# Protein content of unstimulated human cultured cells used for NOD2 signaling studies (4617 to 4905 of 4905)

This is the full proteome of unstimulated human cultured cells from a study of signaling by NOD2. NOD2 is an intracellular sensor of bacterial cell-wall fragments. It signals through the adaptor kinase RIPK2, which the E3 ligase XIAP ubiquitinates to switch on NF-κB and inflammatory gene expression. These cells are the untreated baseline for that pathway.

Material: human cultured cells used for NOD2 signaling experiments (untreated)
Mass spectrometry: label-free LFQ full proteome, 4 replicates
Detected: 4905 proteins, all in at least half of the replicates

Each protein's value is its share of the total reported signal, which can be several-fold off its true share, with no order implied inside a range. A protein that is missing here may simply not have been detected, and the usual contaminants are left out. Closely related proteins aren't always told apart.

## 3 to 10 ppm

| Symbol | Protein id | Protein |
| --- | --- | --- |
| AIDA | Q96BJ3 | Axin interactor, dorsalization-associated protein |
| ATG13 | O75143 | Autophagy-related protein 13 |
| ATP2C1 | P98194 | Calcium-transporting ATPase type 2C member 1 |
| BCL10 | O95999 | B-cell lymphoma/leukemia 10 |
| BUD23 | O43709 | 18S rRNA (guanine-N(7))-methyltransferase |
| C16orf54 | Q6UWD8 | Transmembrane protein C16orf54 |
| CCM2 | Q9BSQ5 | Cerebral cavernous malformations 2 protein |
| CDK5RAP2 | Q96SN8 | CDK5 regulatory subunit-associated protein 2 |
| CHMP3 | Q9Y3E7 | Charged multivesicular body protein 3 |
| CNST | Q6PJW8 | Consortin |
| COMMD3 | Q9UBI1 | COMM domain-containing protein 3 |
| DDX28 | Q9NUL7 | Probable ATP-dependent RNA helicase DDX28 |
| DIP2B | Q9P265 | Disco-interacting protein 2 homolog B |
| E2F4 | Q16254 | Transcription factor E2F4 |
| ECI2 | O75521 | Enoyl-CoA delta isomerase 2 |
| EOGT | Q5NDL2 | EGF domain-specific O-linked N-acetylglucosamine transferase |
| ERCC6L | Q2NKX8 | DNA excision repair protein ERCC-6-like |
| FAM210A | Q96ND0 | Protein FAM210A |
| FNDC3A | Q9Y2H6 | Fibronectin type-III domain-containing protein 3A |
| HIRA | P54198 | Protein HIRA |
| IL1RAP | Q9NPH3 | Interleukin-1 receptor accessory protein |
| INTS2 | Q9H0H0 | Integrator complex subunit 2 |
| ISOC2 | Q96AB3 | Isochorismatase domain-containing protein 2 |
| KIF23 | Q02241 | Kinesin-like protein KIF23 |
| LMO7 | Q8WWI1 | LIM domain only protein 7 |
| MIPEP | Q99797 | Mitochondrial intermediate peptidase |
| MIS12 | Q9H081 | Protein MIS12 homolog |
| MKNK1 | Q9BUB5 | MAP kinase-interacting serine/threonine-protein kinase 1 |
| MMACHC | Q9Y4U1 | Cyanocobalamin reductase / alkylcobalamin dealkylase |
| MPLKIP | Q8TAP9 | M-phase-specific PLK1-interacting protein |
| NEB | P20929 | Nebulin |
| NEPRO | Q6NW34 | Nucleolus and neural progenitor protein |
| NR2C2 | P49116 | Nuclear receptor subfamily 2 group C member 2 |
| ORC5 | O43913 | Origin recognition complex subunit 5 |
| PAXIP1 | Q6ZW49 | PAX-interacting protein 1 |
| PGM2L1 | Q6PCE3 | Glucose 1,6-bisphosphate synthase |
| PLCG1 | P19174 | 1-phosphatidylinositol 4,5-bisphosphate phosphodiesterase gamma-1 |
| POLR2D | O15514 | DNA-directed RNA polymerase II subunit RPB4 |
| PPP3CB | P16298 | Serine/threonine-protein phosphatase 2B catalytic subunit beta isoform |
| QSOX1 | O00391 | Sulfhydryl oxidase 1 |
| RETREG2 | Q8NC44 | Reticulophagy regulator 2 |
| REXO4 | Q9GZR2 | RNA exonuclease 4 |
| RNF14 | Q9UBS8 | E3 ubiquitin-protein ligase RNF14 |
| SCML2 | Q9UQR0 | Sex comb on midleg-like protein 2 |
| SDF2 | Q99470 | Stromal cell-derived factor 2 |
| SLC38A1 | Q9H2H9 | Sodium-coupled neutral amino acid symporter 1 |
| SLC7A6OS | Q96CW6 | Probable RNA polymerase II nuclear localization protein SLC7A6OS |
| SMARCAL1 | Q9NZC9 | SWI/SNF-related matrix-associated actin-dependent regulator of chromatin subfamily A-like protein 1 |
| SNX4 | O95219 | Sorting nexin-4 |
| SRFBP1 | Q8NEF9 | Serum response factor-binding protein 1 |
| STAG1 | Q8WVM7 | Cohesin subunit SA-1 |
| SYVN1 | Q86TM6 | E3 ubiquitin-protein ligase synoviolin |
| TAF12 | Q16514 | Transcription initiation factor TFIID subunit 12 |
| TAF8 | Q7Z7C8 | Transcription initiation factor TFIID subunit 8 |
| TLE5 | Q08117 | TLE family member 5 |
| TOP3B | O95985 | DNA topoisomerase 3-beta-1 |
| UBFD1 | O14562 | Ubiquitin domain-containing protein UBFD1 |
| VSIR | Q9H7M9 | V-type immunoglobulin domain-containing suppressor of T-cell activation |
| VTI1A | Q96AJ9 | Vesicle transport through interaction with t-SNAREs homolog 1A |
| WDR87 | Q6ZQQ6 | WD repeat-containing protein 87 |
| XPC | Q01831 | DNA repair protein complementing XP-C cells |
| ZFTRAF1 | P0DTL6 | Zinc finger TRAF-type-containing protein 1 |
| ZNF460 | Q14592 | Zinc finger protein 460 |
| ZNF592 | Q92610 | Zinc finger protein 592 |

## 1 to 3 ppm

| Gene | Accession | Protein name |
| --- | --- | --- |
| ACAD8 | Q9UKU7 | Isobutyryl-CoA dehydrogenase, mitochondrial |
| ACTR5 | Q9H9F9 | Actin-related protein 5 |
| AGAP3 | Q96P47 | Arf-GAP with GTPase, ANK repeat and PH domain-containing protein 3 |
| AKAP10 | O43572 | A-kinase anchor protein 10, mitochondrial |
| ALG13 | Q9NP73 | UDP-N-acetylglucosamine transferase subunit ALG13 |
| AMACR | Q9UHK6 | Alpha-methylacyl-CoA racemase |
| ANKRD54 | Q6NXT1 | Ankyrin repeat domain-containing protein 54 |
| AP3M2 | P53677 | AP-3 complex subunit mu-2 |
| APH1A | Q96BI3 | Gamma-secretase subunit APH-1A |
| ARHGAP25 | P42331 | Rho GTPase-activating protein 25 |
| ARHGEF10L | Q9HCE6 | Rho guanine nucleotide exchange factor 10-like protein |
| ARHGEF16 | Q5VV41 | Rho guanine nucleotide exchange factor 16 |
| ARMCX3 | Q9UH62 | Armadillo repeat-containing X-linked protein 3 |
| B3GLCT | Q6Y288 | Beta-1,3-glucosyltransferase |
| BAG4 | O95429 | BAG family molecular chaperone regulator 4 |
| BCOR | Q6W2J9 | BCL-6 corepressor |
| BLOC1S1 | P78537 | Biogenesis of lysosome-related organelles complex 1 subunit 1 |
| BLOC1S3 | Q6QNY0 | Biogenesis of lysosome-related organelles complex 1 subunit 3 |
| BMP2K | Q9NSY1 | BMP-2-inducible protein kinase |
| BNIP3 | Q12983 | BCL2/adenovirus E1B 19 kDa protein-interacting protein 3 |
| BRF1 | Q92994 | Transcription factor IIIB 90 kDa subunit |
| BRMS1 | Q9HCU9 | Breast cancer metastasis-suppressor 1 |
| BUB1 | O43683 | Mitotic checkpoint serine/threonine-protein kinase BUB1 |
| C11orf68 | Q9H3H3 | UPF0696 protein C11orf68 |
| C12orf57 | Q99622 | Protein C10 |
| C1orf52 | Q8N6N3 | UPF0690 protein C1orf52 |
| C2CD5 | Q86YS7 | C2 domain-containing protein 5 |
| C3orf38 | Q5JPI3 | Uncharacterized protein C3orf38 |
| CCDC127 | Q96BQ5 | Coiled-coil domain-containing protein 127 |
| CCNB2 | O95067 | G2/mitotic-specific cyclin-B2 |
| CDC42BPB | Q9Y5S2 | Serine/threonine-protein kinase MRCK beta |
| CDK19/CDK8 | Q9BWU1 | Cyclin-dependent kinase 19 |
| CDKN2AIPNL | Q96HQ2 | CDKN2AIP N-terminal-like protein |
| CENPX | A8MT69 | Centromere protein X |
| CETN3 | O15182 | Centrin-3 |
| CNOT4 | O95628 | CCR4-NOT transcription complex subunit 4 |
| COMMD6 | Q7Z4G1 | COMM domain-containing protein 6 |
| COX15 | Q7KZN9 | Heme A synthase COX15 |
| CPQ | Q9Y646 | Carboxypeptidase Q |
| CREBBP | Q92793 | CREB-binding protein |
| CWC25 | Q9NXE8 | Pre-mRNA-splicing factor CWC25 homolog |
| DAPK3 | O43293 | Death-associated protein kinase 3 |
| DENND1A | Q8TEH3 | DENN domain-containing protein 1A |
| DFFB | O76075 | DNA fragmentation factor subunit beta |
| DOCK5 | Q9H7D0 | Dedicator of cytokinesis protein 5 |
| DTNA | Q9Y4J8 | Dystrobrevin alpha |
| DTX3L | Q8TDB6 | E3 ubiquitin-protein ligase DTX3L |
| EEF1AKMT2 | Q5JPI9 | EEF1A lysine methyltransferase 2 |
| EGFL7 | Q9UHF1 | Epidermal growth factor-like protein 7 |
| EIF2AK4 | Q9P2K8 | eIF-2-alpha kinase GCN2 |
| ELF2 | Q15723 | ETS-related transcription factor Elf-2 |
| EPDR1 | Q9UM22 | Mammalian ependymin-related protein 1 |
| ERICH1 | Q86X53 | Glutamate-rich protein 1 |
| FAM241A | Q8N8J7 | Uncharacterized protein FAM241A |
| FASTKD3 | Q14CZ7 | FAST kinase domain-containing protein 3, mitochondrial |
| FBXO30 | Q8TB52 | F-box only protein 30 |
| FBXO9 | Q9UK97 | F-box only protein 9 |
| FBXW11/BTRC | Q9UKB1 | F-box/WD repeat-containing protein 11 |
| FCHSD1 | Q86WN1 | F-BAR and double SH3 domains protein 1 |
| FHIP1B | Q8N612 | FHF complex subunit HOOK-interacting protein 1B |
| FKBP7 | Q9Y680 | Peptidyl-prolyl cis-trans isomerase FKBP7 |
| FN3K | Q9H479 | Fructosamine-3-kinase |
| FPGS | Q05932 | Folylpolyglutamate synthase, mitochondrial |
| FRMD8 | Q9BZ67 | FERM domain-containing protein 8 |
| GALC | P54803 | Galactocerebrosidase |
| GAN | Q9H2C0 | Gigaxonin |
| GATB | O75879 | Glutamyl-tRNA(Gln) amidotransferase subunit B, mitochondrial |
| GDE1 | Q9NZC3 | Glycerophosphodiester phosphodiesterase 1 |
| GLE1 | Q53GS7 | mRNA export factor GLE1 |
| GLTP | Q9NZD2 | Glycolipid transfer protein |
| GMEB2 | Q9UKD1 | Glucocorticoid modulatory element-binding protein 2 |
| GNA11 | P29992 | Guanine nucleotide-binding protein subunit alpha-11 |
| GPCPD1 | Q9NPB8 | Glycerophosphocholine phosphodiesterase GPCPD1 |
| GRK6 | P43250 | G protein-coupled receptor kinase 6 |
| GTPBP2 | Q9BX10 | GTP-binding protein 2 |
| HAUS1 | Q96CS2 | HAUS augmin-like complex subunit 1 |
| HAUS8 | Q9BT25 | HAUS augmin-like complex subunit 8 |
| HECTD4 | Q9Y4D8 | Probable E3 ubiquitin-protein ligase HECTD4 |
| HELLS | Q9NRZ9 | Lymphoid-specific helicase |
| HMG20B | Q9P0W2 | SWI/SNF-related matrix-associated actin-dependent regulator of chromatin subfamily E member 1-related |
| HRAS | P01112 | GTPase HRas |
| IGFBP7 | Q16270 | Insulin-like growth factor-binding protein 7 |
| IPO13 | O94829 | Importin-13 |
| ITPK1 | Q13572 | Inositol-tetrakisphosphate 1-kinase |
| ITPRID2 | P28290 | Protein ITPRID2 |
| KBTBD4 | Q9NVX7 | Kelch repeat and BTB domain-containing protein 4 |
| KIN | O60870 | DNA/RNA-binding protein KIN17 |
| KLF16 | Q9BXK1 | Krueppel-like factor 16 |
| KLHDC4 | Q8TBB5 | Kelch domain-containing protein 4 |
| KNSTRN | Q9Y448 | Small kinetochore-associated protein |
| L2HGDH | Q9H9P8 | L-2-hydroxyglutarate dehydrogenase, mitochondrial |
| L3MBTL2 | Q969R5 | Lethal(3)malignant brain tumor-like protein 2 |
| LCMT1 | Q9UIC8 | Leucine carboxyl methyltransferase 1 |
| LENG1 | Q96BZ8 | Leukocyte receptor cluster member 1 |
| LIAT1 | Q6ZQX7 | Protein LIAT1 |
| LIN7C | Q9NUP9 | Protein lin-7 homolog C |
| LPXN | O60711 | Leupaxin |
| LRMDA | A0A087WWI0 | Leucine-rich melanocyte differentiation-associated protein |
| MAD2L1BP | Q15013 | MAD2L1-binding protein |
| MALSU1 | Q96EH3 | Mitochondrial assembly of ribosomal large subunit protein 1 |
| MAN2A2 | P49641 | Alpha-mannosidase 2x |
| MANEA | Q5SRI9 | Glycoprotein endo-alpha-1,2-mannosidase |
| MAP4K2 | Q12851 | Mitogen-activated protein kinase kinase kinase kinase 2 |
| MCEE | Q96PE7 | Methylmalonyl-CoA epimerase, mitochondrial |
| MEAF6 | Q9HAF1 | Chromatin modification-related protein MEAF6 |
| MED9 | Q9NWA0 | Mediator of RNA polymerase II transcription subunit 9 |
| METTL2B/METTL2A | Q6P1Q9 | tRNA N(3)-cytidine methyltransferase METTL2B |
| MMS22L | Q6ZRQ5 | Protein MMS22-like |
| MNAT1 | P51948 | CDK-activating kinase assembly factor MAT1 |
| MRPL52 | Q86TS9 | Large ribosomal subunit protein mL52 |
| MRPS16 | Q9Y3D3 | Small ribosomal subunit protein bS16m |
| MSL2 | Q9HCI7 | E3 ubiquitin-protein ligase MSL2 |
| MT-ND5 | P03915 | NADH-ubiquinone oxidoreductase chain 5 |
| MTIF3 | Q9H2K0 | Translation initiation factor IF-3, mitochondrial |
| MTRES1 | Q9P0P8 | Mitochondrial transcription rescue factor 1 |
| N4BP1 | O75113 | NEDD4-binding protein 1 |
| NACC2 | Q96BF6 | Nucleus accumbens-associated protein 2 |
| NAIP | Q13075 | Baculoviral IAP repeat-containing protein 1 |
| NFKBIB | Q15653 | NF-kappa-B inhibitor beta |
| NFYA | P23511 | Nuclear transcription factor Y subunit alpha |
| NOCT | Q9UK39 | Nocturnin |
| NOP10 | Q9NPE3 | H/ACA ribonucleoprotein complex subunit 3 |
| NPC1 | O15118 | NPC intracellular cholesterol transporter 1 |
| NT5C3A | Q9H0P0 | Cytosolic 5'-nucleotidase 3A |
| NT5DC2 | Q9H857 | 5'-nucleotidase domain-containing protein 2 |
| NUDT7 | P0C024 | Peroxisomal coenzyme A diphosphatase NUDT7 |
| NXF3 | Q9H4D5 | Nuclear RNA export factor 3 |
| ORC1 | Q13415 | Origin recognition complex subunit 1 |
| PACC1 | Q9H813 | Proton-activated chloride channel |
| PAN2 | Q504Q3 | PAN2-PAN3 deadenylation complex catalytic subunit PAN2 |
| PARG | Q86W56 | Poly(ADP-ribose) glycohydrolase |
| PARP4 | Q9UKK3 | Protein mono-ADP-ribosyltransferase PARP4 |
| PASK | Q96RG2 | PAS domain-containing serine/threonine-protein kinase |
| PDLIM4 | P50479 | PDZ and LIM domain protein 4 |
| PEX3 | P56589 | Peroxisomal biogenesis factor 3 |
| PHF2 | O75151 | Lysine-specific demethylase PHF2 |
| PHLDB1 | Q86UU1 | Pleckstrin homology-like domain family B member 1 |
| PM20D2 | Q8IYS1 | Xaa-Arg dipeptidase |
| PNPLA6 | Q8IY17 | Patatin-like phospholipase domain-containing protein 6 |
| POLR3E | Q9NVU0 | DNA-directed RNA polymerase III subunit RPC5 |
| POM121 | Q96HA1 | Nuclear envelope pore membrane protein POM 121 |
| PRKACB | P22694 | cAMP-dependent protein kinase catalytic subunit beta |
| PRMT6 | Q96LA8 | Protein arginine N-methyltransferase 6 |
| PRMT9 | Q6P2P2 | Protein arginine N-methyltransferase 9 |
| PRPF18 | Q99633 | Pre-mRNA-splicing factor 18 |
| PTDSS2 | Q9BVG9 | Phosphatidylserine synthase 2 |
| PTGR3 | Q8N4Q0 | Prostaglandin reductase 3 |
| PTK2 | Q05397 | Focal adhesion kinase 1 |
| RAB2B | Q8WUD1 | Ras-related protein Rab-2B |
| RAB33A | Q14088 | Ras-related protein Rab-33A |
| RABEPK | Q7Z6M1 | Rab9 effector protein with kelch motifs |
| RAD1 | O60671 | Cell cycle checkpoint protein RAD1 |
| RALGAPA2 | Q2PPJ7 | Ral GTPase-activating protein subunit alpha-2 |
| RANBP10 | Q6VN20 | Ran-binding protein 10 |
| RARS2 | Q5T160 | Probable arginine--tRNA ligase, mitochondrial |
| RBM45 | Q8IUH3 | RNA-binding protein 45 |
| RC3H1/RC3H2 | Q5TC82 | Roquin-1 |
| RCCD1 | A6NED2 | RCC1 domain-containing protein 1 |
| RNASEH1 | O60930 | Ribonuclease H1 |
| RPP25L | Q8N5L8 | Ribonuclease P protein subunit p25-like protein |
| SCRN3 | Q0VDG4 | Secernin-3 |
| SEC11C | Q9BY50 | Signal peptidase complex catalytic subunit SEC11C |
| SEZ6L2 | Q6UXD5 | Seizure 6-like protein 2 |
| SGPL1 | O95470 | Sphingosine-1-phosphate lyase 1 |
| SHKBP1 | Q8TBC3 | SH3KBP1-binding protein 1 |
| SIRT3 | Q9NTG7 | NAD-dependent protein deacetylase sirtuin-3, mitochondrial |
| SKAP2 | O75563 | Src kinase-associated phosphoprotein 2 |
| SLC16A7 | O60669 | Monocarboxylate transporter 2 |
| SMYD3 | Q9H7B4 | Histone-lysine N-methyltransferase SMYD3 |
| SMYD5 | Q6GMV2 | Protein-lysine N-trimethyltransferase SMYD5 |
| SPG11 | Q96JI7 | Spatacsin |
| SPRYD4 | Q8WW59 | SPRY domain-containing protein 4 |
| SRCAP | Q6ZRS2 | Helicase SRCAP |
| SRPK2 | P78362 | SRSF protein kinase 2 |
| SULT1A4/SULT1A3 | P0DMN0 | Sulfotransferase 1A4 |
| SYNE2 | Q8WXH0 | Nesprin-2 |
| TAF2 | Q6P1X5 | Transcription initiation factor TFIID subunit 2 |
| TAOK2 | Q9UL54 | Serine/threonine-protein kinase TAO2 |
| TBC1D8 | O95759 | TBC1 domain family member 8 |
| TDP2 | O95551 | Tyrosyl-DNA phosphodiesterase 2 |
| TEX2 | Q8IWB9 | Testis-expressed protein 2 |
| TGFBRAP1 | Q8WUH2 | Transforming growth factor-beta receptor-associated protein 1 |
| THAP11 | Q96EK4 | THAP domain-containing protein 11 |
| TIMM10B | Q9Y5J6 | Mitochondrial import inner membrane translocase subunit Tim10 B |
| TIMP3 | P35625 | Metalloproteinase inhibitor 3 |
| TMEM128 | Q5BJH2 | Transmembrane protein 128 |
| TMEM68 | Q96MH6 | DGAT1/2-independent enzyme synthesizing storage lipids |
| TRAF3IP3 | Q9Y228 | TRAF3-interacting JNK-activating modulator |
| TRAM2 | Q15035 | Translocating chain-associated membrane protein 2 |
| TRAPPC2B/TRAPPC2 | P0DI82 | Trafficking protein particle complex subunit 2B |
| TREM2 | Q9NZC2 | Triggering receptor expressed on myeloid cells 2 |
| ULK3 | Q6PHR2 | Serine/threonine-protein kinase ULK3 |
| USP34 | Q70CQ2 | Ubiquitin carboxyl-terminal hydrolase 34 |
| VEZF1 | Q14119 | Vascular endothelial zinc finger 1 |
| VPS13A | Q96RL7 | Intermembrane lipid transfer protein VPS13A |
| VPS72 | Q15906 | Vacuolar protein sorting-associated protein 72 homolog |
| WDFY3 | Q8IZQ1 | WD repeat and FYVE domain-containing protein 3 |
| WDR13 | A0A087X091 | WD repeat domain 13 |
| XYLB | O75191 | Xylulose kinase |
| YIPF6 | Q96EC8 | Protein YIPF6 |
| YJU2 | Q9BW85 | Splicing factor YJU2 |
| ZCCHC9 | Q8N567 | Zinc finger CCHC domain-containing protein 9 |
| ZFX/ZFY | P17010 | Zinc finger X-chromosomal protein |
| ZFYVE1 | Q9HBF4 | Zinc finger FYVE domain-containing protein 1 |
| ZHX1 | Q9UKY1 | Zinc fingers and homeoboxes protein 1 |
| ZNF106 | Q9H2Y7 | Zinc finger protein 106 |
| ZNF593 | O00488 | Zinc finger protein 593 |
| ZNF687 | Q8N1G0 | Zinc finger protein 687 |

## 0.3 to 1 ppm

| Symbol | Protein id | Protein |
| --- | --- | --- |
| ANXA3 | P12429 | Annexin A3 |
| BRD1 | O95696 | Bromodomain-containing protein 1 |
| BTD | P43251 | Biotinidase |
| CHTF8 | P0CG13 | Chromosome transmission fidelity protein 8 homolog |
| DSG2 | Q14126 | Desmoglein-2 |
| FUCA1 | P04066 | Tissue alpha-L-fucosidase |
| INO80C | Q6PI98 | INO80 complex subunit C |
| IRF2BPL | Q9H1B7 | Probable E3 ubiquitin-protein ligase IRF2BPL |
| MTMR1 | Q13613 | Phosphatidylinositol-3-phosphate phosphatase MTMR1 |
| MTMR3 | Q13615 | Phosphatidylinositol-3,5-bisphosphate 3-phosphatase MTMR3 |
| NF1 | P21359 | Neurofibromin |
| NLRP3 | Q96P20 | NACHT, LRR and PYD domains-containing protein 3 |
| PDE4DIP | Q5VU43 | Myomegalin |
| PLAU | P00749 | Urokinase-type plasminogen activator |
| SPDL1 | Q96EA4 | Protein Spindly |
| TMEM160 | Q9NX00 | Transmembrane protein 160 |
| TOR3A | Q9H497 | Torsin-3A |